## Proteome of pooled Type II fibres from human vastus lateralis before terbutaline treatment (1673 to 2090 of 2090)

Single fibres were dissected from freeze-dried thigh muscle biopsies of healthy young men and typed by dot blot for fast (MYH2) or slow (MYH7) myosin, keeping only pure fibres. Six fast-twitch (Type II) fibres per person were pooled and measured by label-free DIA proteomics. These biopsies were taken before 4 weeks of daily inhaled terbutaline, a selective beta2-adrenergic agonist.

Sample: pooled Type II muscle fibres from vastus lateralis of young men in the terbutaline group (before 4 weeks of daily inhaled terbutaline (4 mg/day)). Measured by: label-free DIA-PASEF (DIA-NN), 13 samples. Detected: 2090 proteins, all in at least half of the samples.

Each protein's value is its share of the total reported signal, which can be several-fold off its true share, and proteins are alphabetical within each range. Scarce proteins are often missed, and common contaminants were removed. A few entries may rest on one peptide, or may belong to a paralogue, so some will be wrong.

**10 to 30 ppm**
{"gene": "ABCE1", "description": "ATP-binding cassette sub-family E member 1"}
{"gene": "ABHD11", "description": "sn-1-specific diacylglycerol lipase ABHD11"}
{"gene": "ACAD9", "description": "Complex I assembly factor ACAD9, mitochondrial"}
{"gene": "ACSS1", "description": "Acetyl-coenzyme A synthetase 2-like, mitochondrial"}
{"gene": "ADIRF", "description": "Adipogenesis regulatory factor"}
{"gene": "ADISSP", "description": "Adipose-secreted signaling protein"}
{"gene": "AGT", "description": "Angiotensinogen"}
{"gene": "AHCYL2", "description": "Adenosylhomocysteinase 3"}
{"gene": "AIMP2", "description": "Aminoacyl tRNA synthase complex-interacting multifunctional protein 2"}
{"gene": "AKT2", "description": "RAC-beta serine/threonine-protein kinase"}
{"gene": "ALYREF", "description": "THO complex subunit 4"}
{"gene": "ANK2", "description": "Ankyrin-2"}
{"gene": "APEX1", "description": "DNA repair nuclease/redox regulator APEX1"}
{"gene": "API5", "description": "Apoptosis inhibitor 5"}
{"gene": "APIP", "description": "Methylthioribulose-1-phosphate dehydratase"}
{"gene": "ARCN1", "description": "Coatomer subunit delta"}
{"gene": "ARG1", "description": "Arginase-1"}
{"gene": "ARIH1", "description": "E3 ubiquitin-protein ligase ARIH1"}
{"gene": "ARL6IP5", "description": "PRA1 family protein 3"}
{"gene": "ARPC5", "description": "Actin-related protein 2/3 complex subunit 5"}
{"gene": "ATE1", "description": "Arginyl-tRNA--protein transferase 1"}
{"gene": "ATP6V1D", "description": "V-type proton ATPase subunit D"}
{"gene": "BPHL", "description": "Serine hydrolase BPHL"}
{"gene": "BPNT1", "description": "3'(2'),5'-bisphosphate nucleotidase 1"}
{"gene": "BRCC3", "description": "Lys-63-specific deubiquitinase BRCC36"}
{"gene": "C8orf82", "description": "UPF0598 protein C8orf82"}
{"gene": "CAPG", "description": "Macrophage-capping protein"}
{"gene": "CCAR2", "description": "Cell cycle and apoptosis regulator protein 2"}
{"gene": "CCDC28B", "description": "Coiled-coil domain-containing protein 28B"}
{"gene": "CD2AP", "description": "CD2-associated protein"}
{"gene": "CD34", "description": "Hematopoietic progenitor cell antigen CD34"}
{"gene": "CD38", "description": "ADP-ribosyl cyclase/cyclic ADP-ribose hydrolase 1"}
{"gene": "CD44", "description": "CD44 antigen"}
{"gene": "CDC37L1", "description": "Hsp90 co-chaperone Cdc37-like 1"}
{"gene": "CDK5RAP3", "description": "CDK5 regulatory subunit-associated protein 3"}
{"gene": "CEFIP", "description": "Cardiac-enriched FHL2-interacting protein"}
{"gene": "CENPV", "description": "Centromere protein V"}
{"gene": "CHORDC1", "description": "Cysteine and histidine-rich domain-containing protein 1"}
{"gene": "CHP1", "description": "Calcineurin B homologous protein 1"}
{"gene": "CKAP4", "description": "Cytoskeleton-associated protein 4"}
{"gene": "CLASP1", "description": "CLIP-associating protein 1"}
{"gene": "CLASP2", "description": "CLIP-associating protein 2"}
{"gene": "CLEC3B", "description": "Tetranectin"}
{"gene": "CNBP", "description": "CCHC-type zinc finger nucleic acid binding protein"}
{"gene": "COA1", "description": "Cytochrome c oxidase assembly factor 1 homolog"}
{"gene": "COL18A1", "description": "Collagen alpha-1(XVIII) chain"}
{"gene": "COL3A1", "description": "Collagen alpha-1(III) chain"}
{"gene": "COMMD3", "description": "COMM domain-containing protein 3"}
{"gene": "COPA", "description": "Coatomer subunit alpha"}
{"gene": "COPB1", "description": "Coatomer subunit beta"}
{"gene": "COPG1", "description": "Coatomer subunit gamma-1"}
{"gene": "COPZ1", "description": "Coatomer subunit zeta-1"}
{"gene": "COX20", "description": "Cytochrome c oxidase assembly protein COX20, mitochondrial"}
{"gene": "COX7A2L", "description": "Cytochrome c oxidase subunit 7A2-like, mitochondrial"}
{"gene": "CPNE3", "description": "Copine-3"}
{"gene": "CRK", "description": "Adapter molecule crk"}
{"gene": "CTSA", "description": "Lysosomal protective protein"}
{"gene": "CTSZ", "description": "Cathepsin Z"}
{"gene": "CUL3", "description": "Cullin-3"}
{"gene": "DBNL", "description": "Drebrin-like protein"}
{"gene": "DCPS", "description": "m7GpppX diphosphatase"}
{"gene": "DCUN1D2", "description": "DCN1-like protein 2"}
{"gene": "DENR", "description": "Density-regulated protein"}
{"gene": "DEPTOR", "description": "DEP domain-containing mTOR-interacting protein"}
{"gene": "DHRS7C", "description": "Dehydrogenase/reductase SDR family member 7C"}
{"gene": "DNAJA4", "description": "DnaJ homolog subfamily A member 4"}
{"gene": "DNAJB2", "description": "DnaJ homolog subfamily B member 2"}
{"gene": "DPP3", "description": "Dipeptidyl peptidase 3"}
{"gene": "DPP9", "description": "Dipeptidyl peptidase 9"}
{"gene": "DUSP22", "description": "Dual specificity protein phosphatase 22"}
{"gene": "DYNC1LI2", "description": "Cytoplasmic dynein 1 light intermediate chain 2"}
{"gene": "DYNLT1", "description": "Dynein light chain Tctex-type 1"}
{"gene": "EFTUD2", "description": "116 kDa U5 small nuclear ribonucleoprotein component"}
{"gene": "EIF2B2", "description": "Translation initiation factor eIF2B subunit beta"}
{"gene": "EIF3C", "description": "Eukaryotic translation initiation factor 3 subunit C"}
{"gene": "EIF3L", "description": "Eukaryotic translation initiation factor 3 subunit L"}
{"gene": "EIF4A1", "description": "Eukaryotic initiation factor 4A-I"}
{"gene": "EIF4EBP2", "description": "Eukaryotic translation initiation factor 4E-binding protein 2"}
{"gene": "EIF5B", "description": "Eukaryotic translation initiation factor 5B"}
{"gene": "EMC2", "description": "ER membrane protein complex subunit 2"}
{"gene": "EML2", "description": "Echinoderm microtubule-associated protein-like 2"}
{"gene": "EPS15L1", "description": "Epidermal growth factor receptor substrate 15-like 1"}
{"gene": "ERP44", "description": "Endoplasmic reticulum resident protein 44"}
{"gene": "ETHE1", "description": "Persulfide dioxygenase ETHE1, mitochondrial"}
{"gene": "FAM114A2", "description": "Protein FAM114A2"}
{"gene": "FAM120A", "description": "Constitutive coactivator of PPAR-gamma-like protein 1"}
{"gene": "FAM136A", "description": "Protein FAM136A"}
{"gene": "FAM98A", "description": "Protein FAM98A"}
{"gene": "FASTKD2", "description": "FAST kinase domain-containing protein 2, mitochondrial"}
{"gene": "FBL", "description": "rRNA 2'-O-methyltransferase fibrillarin"}
{"gene": "FILIP1", "description": "Filamin-A-interacting protein 1"}
{"gene": "FKBP15", "description": "FK506-binding protein 15"}
{"gene": "FKBP5", "description": "Peptidyl-prolyl cis-trans isomerase FKBP5"}
{"gene": "FLOT2", "description": "Flotillin-2"}
{"gene": "FN3KRP", "description": "Ketosamine-3-kinase"}
{"gene": "FNTA", "description": "Protein farnesyltransferase/geranylgeranyltransferase type-1 subunit alpha"}
{"gene": "GAA", "description": "Lysosomal alpha-glucosidase"}
{"gene": "GABARAP", "description": "Gamma-aminobutyric acid receptor-associated protein"}
{"gene": "GADD45GIP1", "description": "Large ribosomal subunit protein mL64"}
{"gene": "GALT", "description": "Galactose-1-phosphate uridylyltransferase"}
{"gene": "GART", "description": "Trifunctional purine biosynthetic protein adenosine-3"}
{"gene": "GFM1", "description": "Elongation factor G, mitochondrial"}
{"gene": "GLG1", "description": "Golgi apparatus protein 1"}
{"gene": "GLUL", "description": "Glutamine synthetase"}
{"gene": "GMFB", "description": "Glia maturation factor beta"}
{"gene": "GNG12", "description": "Guanine nucleotide-binding protein G(I)/G(S)/G(O) subunit gamma-12"}
{"gene": "GPHN", "description": "Gephyrin"}
{"gene": "GPT2", "description": "Alanine aminotransferase 2"}
{"gene": "GSTZ1", "description": "Maleylacetoacetate isomerase"}
{"gene": "GUSB", "description": "Beta-glucuronidase"}
{"gene": "H2AZ1", "description": "Histone H2A.Z"}
{"gene": "H6PD", "description": "GDH/6PGL endoplasmic bifunctional protein"}
{"gene": "HBS1L", "description": "HBS1-like protein"}
{"gene": "HCCS", "description": "Holocytochrome c-type synthase"}
{"gene": "HLA-DRA", "description": "HLA class II histocompatibility antigen, DR alpha chain"}
{"gene": "HMGB2", "description": "High mobility group protein B2"}
{"gene": "HNRNPH3", "description": "Heterogeneous nuclear ribonucleoprotein H3"}
{"gene": "HOMER2", "description": "Homer protein homolog 2"}
{"gene": "HOOK3", "description": "Protein Hook homolog 3"}
{"gene": "HPR", "description": "Haptoglobin-related protein"}
{"gene": "HRAS", "description": "GTPase HRas"}
{"gene": "HSCB", "description": "Iron-sulfur cluster co-chaperone protein HscB"}
{"gene": "HSPH1", "description": "Heat shock protein 105 kDa"}
{"gene": "HUWE1", "description": "E3 ubiquitin-protein ligase HUWE1"}
{"gene": "HYOU1", "description": "Hypoxia up-regulated protein 1"}
{"gene": "IARS1", "description": "Isoleucine--tRNA ligase, cytoplasmic"}
{"gene": "IFITM3", "description": "Interferon-induced transmembrane protein 3"}
{"gene": "IGFBP7", "description": "Insulin-like growth factor-binding protein 7"}
{"gene": "IGKV4-1", "description": "Immunoglobulin kappa variable 4-1"}
{"gene": "ILVBL", "description": "2-hydroxyacyl-CoA lyase 2"}
{"gene": "ISCA2", "description": "Iron-sulfur cluster assembly 2 homolog, mitochondrial"}
{"gene": "ITIH1", "description": "Inter-alpha-trypsin inhibitor heavy chain H1"}
{"gene": "ITPA", "description": "Inosine triphosphate pyrophosphatase"}
{"gene": "JPT1", "description": "Jupiter microtubule associated homolog 1"}
{"gene": "KHSRP", "description": "Far upstream element-binding protein 2"}
{"gene": "KLC1", "description": "Kinesin light chain 1"}
{"gene": "KYAT3", "description": "Kynurenine--oxoglutarate transaminase 3"}
{"gene": "LACTB2", "description": "Endoribonuclease LACTB2"}
{"gene": "LAMA4", "description": "Laminin subunit alpha-4"}
{"gene": "LAMP2", "description": "Lysosome-associated membrane glycoprotein 2"}
{"gene": "LAMTOR3", "description": "Ragulator complex protein LAMTOR3"}
{"gene": "LARP4", "description": "La-related protein 4"}
{"gene": "LMNB1", "description": "Lamin-B1"}
{"gene": "LRG1", "description": "Leucine-rich alpha-2-glycoprotein"}
{"gene": "LRPAP1", "description": "Alpha-2-macroglobulin receptor-associated protein"}
{"gene": "LRRC14B", "description": "Leucine-rich repeat-containing protein 14B"}
{"gene": "LRRC2", "description": "Leucine-rich repeat-containing protein 2"}
{"gene": "LRRC59", "description": "Leucine-rich repeat-containing protein 59"}
{"gene": "LRRFIP2", "description": "Leucine-rich repeat flightless-interacting protein 2"}
{"gene": "LSS", "description": "Lanosterol synthase"}
{"gene": "LYRM4", "description": "LYR motif-containing protein 4"}
{"gene": "MAIP1", "description": "m-AAA protease-interacting protein 1, mitochondrial"}
{"gene": "MAPDA", "description": "N6-Methyl-AMP deaminase"}
{"gene": "MAPK1IP1L", "description": "MAPK-interacting and spindle-stabilizing protein-like"}
{"gene": "MAPK9", "description": "Mitogen-activated protein kinase 9"}
{"gene": "MARS1", "description": "Methionine--tRNA ligase, cytoplasmic"}
{"gene": "MATR3", "description": "Matrin-3"}
{"gene": "MAVS", "description": "Mitochondrial antiviral-signaling protein"}
{"gene": "MOCS2", "description": "Molybdopterin synthase catalytic subunit"}
{"gene": "MRPL49", "description": "Large ribosomal subunit protein mL49"}
{"gene": "MRPS17", "description": "Small ribosomal subunit protein uS17m"}
{"gene": "MRPS25", "description": "Small ribosomal subunit protein mS25"}
{"gene": "MRPS7", "description": "Small ribosomal subunit protein uS7m"}
{"gene": "MVP", "description": "Major vault protein"}
{"gene": "NANS", "description": "N-acetylneuraminate-9-phosphate synthase"}
{"gene": "NDUFA11", "description": "NADH dehydrogenase [ubiquinone] 1 alpha subcomplex subunit 11"}
{"gene": "NDUFAF3", "description": "NADH dehydrogenase [ubiquinone] 1 alpha subcomplex assembly factor 3"}
{"gene": "NDUFAF4", "description": "NADH dehydrogenase [ubiquinone] 1 alpha subcomplex assembly factor 4"}
{"gene": "NGLY1", "description": "Peptide-N(4)-(N-acetyl-beta-glucosaminyl)asparagine amidase"}
{"gene": "NIPSNAP3A", "description": "Protein NipSnap homolog 3A"}
{"gene": "NLN", "description": "Neurolysin, mitochondrial"}
{"gene": "NRBP1", "description": "Nuclear receptor-binding protein"}
{"gene": "NSUN2", "description": "RNA cytosine C(5)-methyltransferase NSUN2"}
{"gene": "NT5C", "description": "5'(3')-deoxyribonucleotidase, cytosolic type"}
{"gene": "NT5DC1", "description": "5'-nucleotidase domain-containing protein 1"}
{"gene": "NTPCR", "description": "Cancer-related nucleoside-triphosphatase"}
{"gene": "NUDT5", "description": "ADP-sugar pyrophosphatase"}
{"gene": "NUP43", "description": "Nucleoporin Nup43"}
{"gene": "NXN", "description": "Nucleoredoxin"}
{"gene": "OPTN", "description": "Optineurin"}
{"gene": "OSBPL6", "description": "Oxysterol-binding protein-related protein 6"}
{"gene": "OXSM", "description": "3-oxoacyl-[acyl-carrier-protein] synthase, mitochondrial"}
{"gene": "PAK1", "description": "Serine/threonine-protein kinase PAK 1"}
{"gene": "PARP1", "description": "Poly [ADP-ribose] polymerase 1"}
{"gene": "PCNP", "description": "PEST proteolytic signal-containing nuclear protein"}
{"gene": "PCYT1A", "description": "Choline-phosphate cytidylyltransferase A"}
{"gene": "PDE12", "description": "2',5'-phosphodiesterase 12"}
{"gene": "PDK2", "description": "[Pyruvate dehydrogenase (acetyl-transferring)] kinase isozyme 2, mitochondrial"}
{"gene": "PDK4", "description": "[Pyruvate dehydrogenase (acetyl-transferring)] kinase isozyme 4, mitochondrial"}
{"gene": "PDPR", "description": "Pyruvate dehydrogenase phosphatase regulatory subunit, mitochondrial"}
{"gene": "PDXK", "description": "Pyridoxal kinase"}
{"gene": "PET117", "description": "Protein PET117 homolog, mitochondrial"}
{"gene": "PFAS", "description": "Phosphoribosylformylglycinamidine synthase"}
{"gene": "PFDN4", "description": "Prefoldin subunit 4"}
{"gene": "PHAX", "description": "Phosphorylated adapter RNA export protein"}
{"gene": "PHYH", "description": "Phytanoyl-CoA dioxygenase, peroxisomal"}
{"gene": "PIP4K2B", "description": "Phosphatidylinositol 5-phosphate 4-kinase type-2 beta"}
{"gene": "PKIA", "description": "cAMP-dependent protein kinase inhibitor alpha"}
{"gene": "POLDIP2", "description": "Polymerase delta-interacting protein 2"}
{"gene": "PPM1B", "description": "Protein phosphatase 1B"}
{"gene": "PPME1", "description": "Protein phosphatase methylesterase 1"}
{"gene": "PPP1R12A", "description": "Protein phosphatase 1 regulatory subunit 12A"}
{"gene": "PPP1R3D", "description": "Protein phosphatase 1 regulatory subunit 3D"}
{"gene": "PPP3R1", "description": "Calcineurin subunit B type 1"}
{"gene": "PPT1", "description": "Palmitoyl-protein thioesterase 1"}
{"gene": "PPTC7", "description": "Protein phosphatase PTC7 homolog"}
{"gene": "PRKAA1", "description": "5'-AMP-activated protein kinase catalytic subunit alpha-1"}
{"gene": "PRKAG1", "description": "5'-AMP-activated protein kinase subunit gamma-1"}
{"gene": "PRKCQ", "description": "Protein kinase C theta type"}
{"gene": "PRKDC", "description": "DNA-dependent protein kinase catalytic subunit"}
{"gene": "PRRC1", "description": "Protein PRRC1"}
{"gene": "PRUNE1", "description": "Exopolyphosphatase PRUNE1"}
{"gene": "PSMD5", "description": "26S proteasome non-ATPase regulatory subunit 5"}
{"gene": "PTER", "description": "N-acetyltaurine hydrolase"}
{"gene": "PTK2", "description": "Focal adhesion kinase 1"}
{"gene": "PTP4A1", "description": "Protein tyrosine phosphatase type IVA 1"}
{"gene": "RAB12", "description": "Ras-related protein Rab-12"}
{"gene": "RAB35", "description": "Ras-related protein Rab-35"}
{"gene": "RAB5A", "description": "Ras-related protein Rab-5A"}
{"gene": "RALY", "description": "RNA-binding protein Raly"}
{"gene": "RASA4", "description": "Ras GTPase-activating protein 4"}
{"gene": "RBP1", "description": "Retinol-binding protein 1"}
{"gene": "RCSD1", "description": "CapZ-interacting protein"}
{"gene": "RIC8A", "description": "Chaperone Ric-8A"}
{"gene": "RPA3", "description": "Replication protein A 14 kDa subunit"}
{"gene": "RPL10", "description": "Large ribosomal subunit protein uL16"}
{"gene": "RPL13A", "description": "Large ribosomal subunit protein uL13"}
{"gene": "RPL15", "description": "Large ribosomal subunit protein eL15"}
{"gene": "RPL18", "description": "Large ribosomal subunit protein eL18"}
{"gene": "RPL28", "description": "Large ribosomal subunit protein eL28"}
{"gene": "RPL8", "description": "Large ribosomal subunit protein uL2"}
{"gene": "RPS24", "description": "Small ribosomal subunit protein eS24"}
{"gene": "RTRAF", "description": "RNA transcription, translation and transport factor protein"}
{"gene": "RWDD1", "description": "RWD domain-containing protein 1"}
{"gene": "SAR1A", "description": "Small COPII coat GTPase SAR1A"}
{"gene": "SARNP", "description": "SAP domain-containing ribonucleoprotein"}
{"gene": "SARS2", "description": "Serine--tRNA ligase, mitochondrial"}
{"gene": "SCAMP3", "description": "Secretory carrier-associated membrane protein 3"}
{"gene": "SCFD2", "description": "Sec1 family domain-containing protein 2"}
{"gene": "SELENOF", "description": "Selenoprotein F"}
{"gene": "SEPHS1", "description": "Selenide, water dikinase 1"}
{"gene": "SEPHS2", "description": "Selenide, water dikinase 2"}
{"gene": "SERPINA4", "description": "Kallistatin"}
{"gene": "SERPINH1", "description": "Serpin H1"}
{"gene": "SETD3", "description": "Actin-histidine N-methyltransferase"}
{"gene": "SH3BGRL", "description": "Adapter SH3BGRL"}
{"gene": "SH3BGRL3", "description": "SH3 domain-binding glutamic acid-rich-like protein 3"}
{"gene": "SHMT1", "description": "Serine hydroxymethyltransferase, cytosolic"}
{"gene": "SIAE", "description": "Sialate O-acetylesterase"}
{"gene": "SIRT2", "description": "NAD-dependent protein deacetylase sirtuin-2"}
{"gene": "SIRT3", "description": "NAD-dependent protein deacetylase sirtuin-3, mitochondrial"}
{"gene": "SNRPE", "description": "Small nuclear ribonucleoprotein E"}
{"gene": "SNX6", "description": "Sorting nexin-6"}
{"gene": "SNX9", "description": "Sorting nexin-9"}
{"gene": "SPAG9", "description": "C-Jun-amino-terminal kinase-interacting protein 4"}
{"gene": "SPPL2A", "description": "Signal peptide peptidase-like 2A"}
{"gene": "STX12", "description": "Syntaxin-12"}
{"gene": "SULT1A3", "description": "Sulfotransferase 1A3"}
{"gene": "SUMO1", "description": "Small ubiquitin-related modifier 1"}
{"gene": "TBC1D17", "description": "TBC1 domain family member 17"}
{"gene": "THAP4", "description": "Peroxynitrite isomerase THAP4"}
{"gene": "THNSL1", "description": "Threonine synthase-like 1"}
{"gene": "THOP1", "description": "Thimet oligopeptidase"}
{"gene": "THTPA", "description": "Thiamine-triphosphatase"}
{"gene": "TIGAR", "description": "Fructose-2,6-bisphosphatase TIGAR"}
{"gene": "TIMM21", "description": "Mitochondrial import inner membrane translocase subunit Tim21"}
{"gene": "TIMM50", "description": "Mitochondrial import inner membrane translocase subunit TIM50"}
{"gene": "TIMM8B", "description": "Mitochondrial import inner membrane translocase subunit Tim8 B"}
{"gene": "TMED7", "description": "Transmembrane emp24 domain-containing protein 7"}
{"gene": "TMED9", "description": "Transmembrane emp24 domain-containing protein 9"}
{"gene": "TMEM143", "description": "Transmembrane protein 143"}
{"gene": "TMEM256", "description": "Transmembrane protein 256"}
{"gene": "TMX3", "description": "Protein disulfide-isomerase TMX3"}
{"gene": "TOR1AIP1", "description": "Torsin-1A-interacting protein 1"}
{"gene": "TPD52L1", "description": "Tumor protein D53"}
{"gene": "TPM4", "description": "Tropomyosin alpha-4 chain"}
{"gene": "TPPP3", "description": "Tubulin polymerization-promoting protein family member 3"}
{"gene": "TPRKB", "description": "EKC/KEOPS complex subunit TPRKB"}
{"gene": "TRIM28", "description": "Transcription intermediary factor 1-beta"}
{"gene": "TRMT10C", "description": "tRNA methyltransferase 10 homolog C"}
{"gene": "TSG101", "description": "Tumor susceptibility gene 101 protein"}
{"gene": "TTC1", "description": "Tetratricopeptide repeat protein 1"}
{"gene": "TUBB4A", "description": "Tubulin beta-4A chain"}
{"gene": "TXNRD2", "description": "Thioredoxin reductase 2, mitochondrial"}
{"gene": "UBA6", "description": "Ubiquitin-like modifier-activating enzyme 6"}
{"gene": "UBAP2", "description": "Ubiquitin-associated protein 2"}
{"gene": "UBE2D4", "description": "Ubiquitin-conjugating enzyme E2 D4"}
{"gene": "UBFD1", "description": "Ubiquitin domain-containing protein UBFD1"}
{"gene": "UBQLN2", "description": "Ubiquilin-2"}
{"gene": "UBQLN4", "description": "Ubiquilin-4"}
{"gene": "UBXN6", "description": "UBX domain-containing protein 6"}
{"gene": "VAT1", "description": "Synaptic vesicle membrane protein VAT-1 homolog"}
{"gene": "VPS29", "description": "Vacuolar protein sorting-associated protein 29"}
{"gene": "VPS45", "description": "Vacuolar protein sorting-associated protein 45"}
{"gene": "WDR44", "description": "WD repeat-containing protein 44"}
{"gene": "YARS1", "description": "Tyrosine--tRNA ligase, cytoplasmic"}
{"gene": "YBX1", "description": "Y-box-binding protein 1"}
{"gene": "ZBTB8OS", "description": "Protein archease"}

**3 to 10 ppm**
{"gene": "ABCA8", "protein": "ABC-type organic anion transporter ABCA8"}
{"gene": "ABLIM1", "protein": "Actin-binding LIM protein 1"}
{"gene": "ADSS2", "protein": "Adenylosuccinate synthetase isozyme 2"}
{"gene": "AFG1L", "protein": "AFG1-like ATPase"}
{"gene": "AGPAT3", "protein": "1-acyl-sn-glycerol-3-phosphate acyltransferase gamma"}
{"gene": "AGPS", "protein": "Alkyldihydroxyacetonephosphate synthase, peroxisomal"}
{"gene": "AKAP1", "protein": "A-kinase anchor protein 1, mitochondrial"}
{"gene": "AOC3", "protein": "Amine oxidase [copper-containing] 3"}
{"gene": "AP1M1", "protein": "AP-1 complex subunit mu-1"}
{"gene": "AP2A1", "protein": "AP-2 complex subunit alpha-1"}
{"gene": "AP4S1", "protein": "AP-4 complex subunit sigma-1"}
{"gene": "ATP5IF1", "protein": "ATPase inhibitor, mitochondrial"}
{"gene": "BABAM2", "protein": "BRISC and BRCA1-A complex member 2"}
{"gene": "C4BPA", "protein": "C4b-binding protein alpha chain"}
{"gene": "CARNS1", "protein": "Carnosine synthase 1"}
{"gene": "CAV2", "protein": "Caveolin-2"}
{"gene": "CKAP5", "protein": "Cytoskeleton-associated protein 5"}
{"gene": "COBL", "protein": "Protein cordon-bleu"}
{"gene": "CORO1C", "protein": "Coronin-1C"}
{"gene": "CRADD", "protein": "Death domain-containing protein CRADD"}
{"gene": "CREG1", "protein": "Protein CREG1"}
{"gene": "CRIP2", "protein": "Cysteine-rich protein 2"}
{"gene": "CSRP2", "protein": "Cysteine and glycine-rich protein 2"}
{"gene": "CYGB", "protein": "Cytoglobin"}
{"gene": "DCAF11", "protein": "DDB1- and CUL4-associated factor 11"}
{"gene": "DDAH2", "protein": "Putative hydrolase DDAH2"}
{"gene": "DHRS11", "protein": "Dehydrogenase/reductase SDR family member 11"}
{"gene": "DSP", "protein": "Desmoplakin"}
{"gene": "DYNLT3", "protein": "Dynein light chain Tctex-type 3"}
{"gene": "EMC1", "protein": "ER membrane protein complex subunit 1"}
{"gene": "EPB41L2", "protein": "Band 4.1-like protein 2"}
{"gene": "ETF1", "protein": "Eukaryotic peptide chain release factor subunit 1"}
{"gene": "F13A1", "protein": "Coagulation factor XIII A chain"}
{"gene": "FETUB", "protein": "Fetuin-B"}
{"gene": "GET4", "protein": "Golgi to ER traffic protein 4 homolog"}
{"gene": "GPX7", "protein": "Glutathione peroxidase 7"}
{"gene": "HDDC3", "protein": "Guanosine-3',5'-bis(diphosphate) 3'-pyrophosphohydrolase MESH1"}
{"gene": "IGHV3-72", "protein": "Immunoglobulin heavy variable 3-72"}
{"gene": "ILKAP", "protein": "Integrin-linked kinase-associated serine/threonine phosphatase 2C"}
{"gene": "IST1", "protein": "IST1 homolog"}
{"gene": "ITGA1", "protein": "Integrin alpha-1"}
{"gene": "ITGA6", "protein": "Integrin alpha-6"}
{"gene": "KCNJ11", "protein": "ATP-sensitive inward rectifier potassium channel 11"}
{"gene": "KIAA1671", "protein": "Uncharacterized protein KIAA1671"}
{"gene": "LCP1", "protein": "Plastin-2"}
{"gene": "LGALS3BP", "protein": "Galectin-3-binding protein"}
{"gene": "LMAN2L", "protein": "VIP36-like protein"}
{"gene": "MAGOH", "protein": "Protein mago nashi homolog"}
{"gene": "MAN2C1", "protein": "Alpha-mannosidase 2C1"}
{"gene": "MFN1", "protein": "Mitofusin-1"}
{"gene": "MGLL", "protein": "Monoglyceride lipase"}
{"gene": "MPDU1", "protein": "Mannose-P-dolichol utilization defect 1 protein"}
{"gene": "MRPL15", "protein": "Large ribosomal subunit protein uL15m"}
{"gene": "MRPL4", "protein": "Large ribosomal subunit protein uL4m"}
{"gene": "MRPL40", "protein": "Large ribosomal subunit protein mL40"}
{"gene": "MRPS35", "protein": "Small ribosomal subunit protein mS35"}
{"gene": "MTR", "protein": "Methionine synthase"}
{"gene": "MYCBP", "protein": "c-Myc-binding protein"}
{"gene": "NRDC", "protein": "Nardilysin"}
{"gene": "NUDT2", "protein": "Bis(5'-nucleosyl)-tetraphosphatase [asymmetrical]"}
{"gene": "OSTF1", "protein": "Osteoclast-stimulating factor 1"}
{"gene": "PF4", "protein": "Platelet factor 4"}
{"gene": "PHYHD1", "protein": "Phytanoyl-CoA dioxygenase domain-containing protein 1"}
{"gene": "PIGK", "protein": "GPI-anchor transamidase"}
{"gene": "PLXDC2", "protein": "Plexin domain-containing protein 2"}
{"gene": "PRKRA", "protein": "Interferon-inducible double-stranded RNA-dependent protein kinase activator A"}
{"gene": "PRMT1", "protein": "Protein arginine N-methyltransferase 1"}
{"gene": "PSME3", "protein": "Proteasome activator complex subunit 3"}
{"gene": "PTBP1", "protein": "Polypyrimidine tract-binding protein 1"}
{"gene": "PTMA", "protein": "Prothymosin alpha"}
{"gene": "PVALB", "protein": "Parvalbumin alpha"}
{"gene": "QRSL1", "protein": "Glutamyl-tRNA(Gln) amidotransferase subunit A, mitochondrial"}
{"gene": "RANGAP1", "protein": "Ran GTPase-activating protein 1"}
{"gene": "RBM20", "protein": "RNA-binding protein 20"}
{"gene": "RGN", "protein": "Regucalcin"}
{"gene": "RPL21", "protein": "Large ribosomal subunit protein eL21"}
{"gene": "RPL35", "protein": "Large ribosomal subunit protein uL29"}
{"gene": "RPL3L", "protein": "Ribosomal protein uL3-like"}
{"gene": "RPS13", "protein": "Small ribosomal subunit protein uS15"}
{"gene": "RPS23", "protein": "Small ribosomal subunit protein uS12"}
{"gene": "RPS5", "protein": "Small ribosomal subunit protein uS7"}
{"gene": "RPS7", "protein": "Small ribosomal subunit protein eS7"}
{"gene": "SERPINA7", "protein": "Thyroxine-binding globulin"}
{"gene": "SHOC2", "protein": "Leucine-rich repeat protein SHOC-2"}
{"gene": "SMU1", "protein": "WD40 repeat-containing protein SMU1"}
{"gene": "SNCA", "protein": "Alpha-synuclein"}
{"gene": "SNTB2", "protein": "Beta-2-syntrophin"}
{"gene": "SNX1", "protein": "Sorting nexin-1"}
{"gene": "STAM", "protein": "Signal transducing adapter molecule 1"}
{"gene": "STAT1", "protein": "Signal transducer and activator of transcription 1-alpha/beta"}
{"gene": "STAT5B", "protein": "Signal transducer and activator of transcription 5B"}
{"gene": "STK24", "protein": "Serine/threonine-protein kinase 24"}
{"gene": "SYAP1", "protein": "Synapse-associated protein 1"}
{"gene": "SYNE2", "protein": "Nesprin-2"}
{"gene": "TAX1BP3", "protein": "Tax1-binding protein 3"}
{"gene": "TBC1D4", "protein": "TBC1 domain family member 4"}
{"gene": "TFRC", "protein": "Transferrin receptor protein 1"}
{"gene": "TMSB10", "protein": "Thymosin beta-10"}
{"gene": "TRIM25", "protein": "E3 ubiquitin/ISG15 ligase TRIM25"}
{"gene": "TRIM63", "protein": "E3 ubiquitin-protein ligase TRIM63"}
{"gene": "TSC22D1", "protein": "TSC22 domain family protein 1"}
{"gene": "TSNAX", "protein": "Translin-associated protein X"}
{"gene": "TTLL12", "protein": "Tubulin--tyrosine ligase-like protein 12"}
{"gene": "TXNIP", "protein": "Thioredoxin-interacting protein"}
{"gene": "TYMP", "protein": "Thymidine phosphorylase"}
{"gene": "U2AF2", "protein": "Splicing factor U2AF 65 kDa subunit"}
{"gene": "UBE2O", "protein": "(E3-independent) E2 ubiquitin-conjugating enzyme"}
{"gene": "UBE2V1", "protein": "Ubiquitin-conjugating enzyme E2 variant 1"}
{"gene": "UBL7", "protein": "Ubiquitin-like protein 7"}
{"gene": "UBQLN1", "protein": "Ubiquilin-1"}
{"gene": "UBR4", "protein": "E3 ubiquitin-protein ligase UBR4"}
{"gene": "WASHC2A", "protein": "WASH complex subunit 2A"}

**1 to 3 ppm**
{"gene_name": "DERA", "name": "Deoxyribose-phosphate aldolase"}
{"gene_name": "EXOSC2", "name": "Exosome complex component RRP4"}
{"gene_name": "MARCKS", "name": "Myristoylated alanine-rich C-kinase substrate"}
{"gene_name": "MRI1", "name": "Methylthioribose-1-phosphate isomerase"}
{"gene_name": "NEDD4", "name": "E3 ubiquitin-protein ligase NEDD4"}
{"gene_name": "SUN2", "name": "SUN domain-containing protein 2"}
{"gene_name": "TFG", "name": "Protein TFG"}
{"gene_name": "UTRN", "name": "Utrophin"}